Oryza sativa MCM2 – DNA replication licensing factor MCM2 [Q2R482]

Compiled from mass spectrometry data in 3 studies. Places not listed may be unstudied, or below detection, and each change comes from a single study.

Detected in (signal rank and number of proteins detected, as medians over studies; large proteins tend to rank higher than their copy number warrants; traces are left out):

cultured cells | rank 320 of 1900 (1 study)
shoot | rank 2000 of 4300 (1 study)
shoot (Oryza sativa with Rhizoctonia solani) | rank 2500 of 4300 (1 study)
leaf | rank 3700 of 7800 (1 study)